# YWHAG Tyrosine 3-monooxygenase/tryptophan 5-monooxygenase activation protein gamma in Oryctolagus cuniculus

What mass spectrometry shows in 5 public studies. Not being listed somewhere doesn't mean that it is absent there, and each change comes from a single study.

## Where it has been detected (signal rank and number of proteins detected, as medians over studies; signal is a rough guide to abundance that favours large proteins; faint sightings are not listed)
• heart left ventricle: #410 of 4300 (1 study)
• seminal plasma: #170 of 460 (1 study)
• liver: #430 of 800 (2 studies, 420 to 440)

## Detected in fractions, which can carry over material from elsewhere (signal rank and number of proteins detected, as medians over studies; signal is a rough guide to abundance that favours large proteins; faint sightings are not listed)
• brain, extracellular vesicles: #100 of 1600 (1 study)